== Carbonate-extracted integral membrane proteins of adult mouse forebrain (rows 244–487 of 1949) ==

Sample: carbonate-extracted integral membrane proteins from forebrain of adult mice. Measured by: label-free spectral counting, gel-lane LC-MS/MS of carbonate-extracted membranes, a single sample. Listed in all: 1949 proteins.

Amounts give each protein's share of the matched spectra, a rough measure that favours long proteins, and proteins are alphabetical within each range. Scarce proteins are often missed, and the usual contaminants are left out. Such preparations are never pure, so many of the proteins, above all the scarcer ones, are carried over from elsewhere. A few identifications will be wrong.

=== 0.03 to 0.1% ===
Iron-sulfur clusters transporter ABCB7, mitochondrial (Abcb7); ATP-binding cassette sub-family D member 3 (Abcd3); Lysophosphatidylserine lipase ABHD12 (Abhd12); Phosphatidylserine lipase ABHD16A (Abhd16a); 3-ketoacyl-CoA thiolase, mitochondrial (Acaa2); Complex I assembly factor ACAD9, mitochondrial (Acad9); Long-chain-fatty-acid--CoA ligase ACSBG1 (Acsbg1); Long-chain-fatty-acid--CoA ligase 1 (Acsl1); Fatty acid CoA ligase Acsl3 (Acsl3); Alpha-actinin-1 (Actn1); Actin-related protein 3 (Actr3); Disintegrin and metalloproteinase domain-containing protein 23 (Adam23); Adenylate cyclase type 9 (Adcy9); Adhesion G protein-coupled receptor L3 (Adgrl3); Acylglycerol kinase, mitochondrial (Agk); S-adenosylhomocysteine hydrolase-like protein 1 (Ahcyl1); Apoptosis-inducing factor 1, mitochondrial (Aifm1); Aldehyde dehydrogenase, mitochondrial (Aldh2); Aldehyde dehydrogenase family 3 member A2 (Aldh3a2).
Succinate-semialdehyde dehydrogenase, mitochondrial (Aldh5a1); Fructose-bisphosphate aldolase C (Aldoc); Amphiphysin (Amph); Ankyrin repeat and sterile alpha motif domain-containing protein 1B (Anks1b); Adipocyte plasma membrane-associated protein (Apmap); Apolipoprotein E (Apoe); Astrotactin-1 (Astn1); Sodium/potassium-transporting ATPase subunit beta-2 (Atp1b2); Sarcoplasmic/endoplasmic reticulum calcium ATPase 1 (Atp2a1); ATP synthase peripheral stalk subunit OSCP, mitochondrial (Atp5po); V-type proton ATPase subunit E 1 (Atp6v1e1); V-type proton ATPase subunit H (Atp6v1h); BAR/IMD domain-containing adapter protein 2 (Baiap2); D-beta-hydroxybutyrate dehydrogenase, mitochondrial (Bdh1); Myc box-dependent-interacting protein 1 (Bin1); BTB/POZ domain-containing protein 17 (Btbd17); Phospholipid transfer protein C2CD2L (C2cd2l); Voltage-dependent P/Q-type calcium channel subunit alpha-1A (Cacna1a); Voltage-dependent R-type calcium channel subunit alpha-1E (Cacna1e).
Voltage-dependent calcium channel gamma-8 subunit (Cacng8); Cell adhesion molecule 1 (Cadm1); Calcium-dependent secretion activator 1 (Cadps); Calreticulin (Calr); Adenylyl cyclase-associated protein 1 (Cap1); Calpain-5 (Capn5); T-complex protein 1 subunit gamma (Cct3); T-complex protein 1 subunit delta (Cct4); T-complex protein 1 subunit zeta (Cct6a); Cadherin-2 (Cdh2); Cell cycle exit and neuronal differentiation protein 1 (Cend1); MICOS complex subunit Mic25 (Chchd6); CDGSH iron-sulfur domain-containing protein 1 (Cisd1); Cytochrome c oxidase subunit 5A, mitochondrial (Cox5a); Cytochrome c oxidase subunit 5B, mitochondrial (Cox5b); Cytochrome c oxidase subunit 6C (Cox6c); NADH-cytochrome b5 reductase 1 (Cyb5r1); NADH-cytochrome b5 reductase 3 (Cyb5r3); Cytochrome c, somatic (Cycs).
Cytoplasmic FMR1-interacting protein 2 (Cyfip2); Cholesterol 24-hydroxylase (Cyp46a1); RIKEN cDNA D430041D05 gene (D430041D05Rik); Disheveled-associated activator of morphogenesis 1 (Daam1); Diacylglycerol lipase-alpha (Dagla); Disks large homolog 1 (Dlg1); Disks large-associated protein 2 (Dlgap2); Dihydrolipoyllysine-residue succinyltransferase component of 2-oxoglutarate dehydrogenase complex, mitochondrial (Dlst); DmX-like protein 2 (Dmxl2); DnaJ homolog subfamily C member 11 (Dnajc11); DnaJ homolog subfamily C member 5 (Dnajc5); Dynamin-1-like protein (Dnm1l); Elongation factor 2 (Eef2); ER membrane protein complex subunit 1 (Emc1); Gamma-enolase (Eno2); Glycerophosphocholine cholinephosphodiesterase ENPP6 (Enpp6); Band 4.1-like protein 1 (Epb41l1); Erlin-2 (Erlin2); Electron transfer flavoprotein-ubiquinone oxidoreductase, mitochondrial (Etfdh).
Fatty-acid amide hydrolase 1 (Faah); FERM, ARHGEF and pleckstrin domain-containing protein 1 (Farp1); Fatty acid synthase (Fasn); F-box only protein 41 (Fbxo41); Fumarate hydratase, mitochondrial (Fh); Fascin (Fscn1); Tyrosine-protein kinase Fyn (Fyn); Gamma-aminobutyric acid type B receptor subunit 1 (Gabbr1); Gamma-aminobutyric acid type B receptor subunit 2 (Gabbr2); Gamma-aminobutyric acid receptor subunit alpha-1 (Gabra1); Gamma-aminobutyric acid receptor subunit beta-2 (Gabrb2); Neutral alpha-glucosidase AB (Ganab); Ganglioside-induced differentiation-associated protein 1 (Gdap1); Rab GDP dissociation inhibitor alpha (Gdi1); Rab GDP dissociation inhibitor beta (Gdi2); Gap junction alpha-1 protein (Gja1); Golgi apparatus protein 1 (Glg1); Guanine nucleotide-binding protein subunit alpha-11 (Gna11); Guanine nucleotide-binding protein subunit alpha-13 (Gna13).
Guanine nucleotide-binding protein G(i) subunit alpha-1 (Gnai1); Guanine nucleotide-binding protein G(q) subunit alpha (Gnaq); Aspartate aminotransferase, cytoplasmic (Got1); Neuronal membrane glycoprotein M6-b (Gpm6b); Glutamate receptor ionotropic, NMDA 2A (Grin2a); Metabotropic glutamate receptor 2 (Grm2); Metabotropic glutamate receptor 5 (Grm5); Metabotropic glutamate receptor 7 (Grm7); Histone H4 (H4c1); Trifunctional enzyme subunit alpha, mitochondrial (Hadha); Hyaluronan and proteoglycan link protein 1 (Hapln1); Potassium/sodium hyperpolarization-activated cyclic nucleotide-gated channel 2 (Hcn2); Homer protein homolog 1 (Homer1); GTPase HRas (Hras); Heat shock protein HSP 90-alpha (Hsp90aa1); Endoplasmin (Hsp90b1); Heat shock 70 kDa protein 4 (Hspa4); Isoleucine--tRNA ligase, mitochondrial (Iars2); Isocitrate dehydrogenase [NAD] subunit gamma 1, mitochondrial (Idh3g).
Immunoglobulin superfamily member 8 (Igsf8); IQ motif and SEC7 domain-containing protein 1 (Iqsec1); Integrin alpha-V (Itgav); Calcium-activated potassium channel subunit alpha-1 (Kcnma1); BTB/POZ domain-containing protein KCTD16 (Kctd16); Kinectin (Ktn1); LanC-like protein 2 (Lancl2); L-lactate dehydrogenase A chain (Ldha); L-lactate dehydrogenase B chain (Ldhb); Leucine-rich repeat and immunoglobulin-like domain-containing nogo receptor-interacting protein 1 (Lingo1); Lamin-B1 (Lmnb1); Leucine-rich PPR motif-containing protein, mitochondrial (Lrpprc); Leucine-rich repeat-containing protein 59 (Lrrc59); Myelin-associated glycoprotein (Mag); Amine oxidase [flavin-containing] A (Maoa); Microtubule-associated protein 2 (Map2); Calcium uniporter protein, mitochondrial (Mcu); Malate dehydrogenase, cytoplasmic (Mdh1); Mitochondrial fission factor (Mff).
Myelin-oligodendrocyte glycoprotein (Mog); Mitochondrial carrier homolog 2 (Mtch2); Microtubule cross-linking factor 3 (Mtcl3); Protein LYRIC (Mtdh); NADH-ubiquinone oxidoreductase chain 4 (Mtnd4); Myosin-10 (Myh10); Unconventional myosin-Id (Myo1d); Beta-soluble NSF attachment protein (Napb); Neurochondrin (Ncdn); Neutral cholesterol ester hydrolase 1 (Nceh1); NADH dehydrogenase [ubiquinone] 1 alpha subcomplex subunit 13 (Ndufa13); NADH dehydrogenase [ubiquinone] 1 alpha subcomplex subunit 7 (Ndufa7); NADH dehydrogenase [ubiquinone] 1 alpha subcomplex subunit 8 (Ndufa8); NADH dehydrogenase [ubiquinone] 1 beta subcomplex subunit 10 (Ndufb10); NADH dehydrogenase [ubiquinone] 1 beta subcomplex subunit 9 (Ndufb9); NADH dehydrogenase [ubiquinone] iron-sulfur protein 8, mitochondrial (Ndufs8); NADH dehydrogenase [ubiquinone] flavoprotein 2, mitochondrial (Ndufv2); Neurofilament heavy polypeptide (Nefh); Neuronal growth regulator 1 (Negr1).
Neogenin (Neo1); Protein NipSnap homolog 1 (Nipsnap1); Neuroligin-2 (Nlgn2); Neuroligin-3 (Nlgn3); BOS complex subunit NOMO1 (Nomo1); Neuronal pentraxin-1 (Nptx1); Neuronal pentraxin receptor (Nptxr); Neurotrimin (Ntm); BDNF/NT-3 growth factors receptor (Ntrk2); OCIA domain-containing protein 1 (Ociad1); 2-oxoglutarate dehydrogenase-like, mitochondrial (Ogdhl); Opioid binding protein/cell adhesion molecule-like (Opcml); Oxysterol-binding protein-related protein 8 (Osbpl8); Protein disulfide-isomerase (P4hb); Protein kinase C and casein kinase substrate in neurons protein 1 (Pacsin1); Paralemmin-1 (Palm); Protocadherin 1 (Pcdh1); Protein piccolo (Pclo); Prenylcysteine oxidase 1 (Pcyox1).
ATP-dependent 6-phosphofructokinase, platelet type (Pfkp); Prohibitin 1 (Phb1); PHD finger protein 24 (Phf24); Phosphatidylinositol 4-kinase alpha (Pi4ka); Phospholipid phosphatase 3 (Plpp3); Phospholipid phosphatase-related protein type 4 (Plppr4); Plexin-B1 (Plxnb1); Plexin-B2 (Plxnb2); Plexin-D1 (Plxnd1); Protein phosphatase 3 catalytic subunit alpha (Ppp3ca); cAMP-dependent protein kinase catalytic subunit beta (Prkacb); Protein kinase C epsilon type (Prkce); Proline-rich transmembrane protein 2 (Prrt2); Receptor-type tyrosine-protein phosphatase alpha (Ptpra); Glycogen phosphorylase, brain form (Pygb); Ras-related protein Rab-11B (Rab11b); Ras-related protein Rab-35 (Rab35); Ras-related protein Rab-3C (Rab3c); Ras-related protein Rab-6A (Rab6a).
Ras-related protein Rab-7a (Rab7a); Ras-related C3 botulinum toxin substrate 1 (Rac1); Ras-related protein Ral-A (Rala); Ras-related protein Rap-1b (Rap1b); Rho-related GTP-binding protein RhoB (Rhob); Mitochondrial Rho GTPase 1 (Rhot1); Roundabout homolog 2 (Robo2); Rabphilin-3A (Rph3a); Dolichyl-diphosphooligosaccharide--protein glycosyltransferase subunit 2 (Rpn2); Ubiquitin-ribosomal protein eS31 fusion protein (Rps27a); Reticulon-1 (Rtn1); Sorting and assembly machinery component 50 homolog (Samm50); Secretory carrier-associated membrane protein 1 (Scamp1); Saccharopine dehydrogenase-like oxidoreductase (Sccpdh); Succinate dehydrogenase [ubiquinone] iron-sulfur subunit, mitochondrial (Sdhb); Vesicle-trafficking protein SEC22b (Sec22b); Septin-11 (Septin11); Sideroflexin-5 (Sfxn5); SH3 and multiple ankyrin repeat domains protein 1 (Shank1).
NAD-dependent protein deacetylase sirtuin-2 (Sirt2); Sickle tail protein (Skt); Mitochondrial adenyl nucleotide antiporter SLC25A23 (Slc25a23); Mitochondrial outer membrane protein SLC25A46 (Slc25a46); Long-chain fatty acid transport protein 4 (Slc27a4); Solute carrier family 2, facilitated glucose transporter member 3 (Slc2a3); Vesicular inhibitory amino acid transporter (Slc32a1); Sodium- and chloride-dependent GABA transporter 1 (Slc6a1); Sodium- and chloride-dependent GABA transporter 3 (Slc6a11); Sodium-dependent neutral amino acid transporter SLC6A17 (Slc6a17); Clathrin coat assembly protein AP180 (Snap91); Syntaphilin (Snph); Sorbin and SH3 domain-containing protein 2 (Sorbs2); Syntaxin-binding protein 5 (Stxbp5); Succinate--CoA ligase [ADP-forming] subunit beta, mitochondrial (Sucla2); Synaptophysin (Syp); Synaptotagmin-7 (Syt7); Very-long-chain enoyl-CoA reductase (Tecr); Teneurin-4 (Tenm4).
Transferrin receptor protein 1 (Tfrc); Thy-1 membrane glycoprotein (Thy1); Transketolase (Tkt); Cell cycle control protein 50A (Tmem30a); Tenascin-R (Tnr); Ubiquitin carboxyl-terminal hydrolase isozyme L1 (Uchl1); Cytochrome b-c1 complex subunit Rieske, mitochondrial (Uqcrfs1); Vesicle-associated membrane protein 2 (Vamp2); Vacuolar protein sorting-associated protein 35 (Vps35); Vacuolar protein sorting-associated protein 45 (Vps45); Visinin-like protein 1 (Vsnl1); WD repeat-containing protein 1 (Wdr1); WD repeat-containing protein 7 (Wdr7); Wolframin (Wfs1); 14-3-3 protein epsilon (Ywhae); 14-3-3 protein gamma (Ywhag).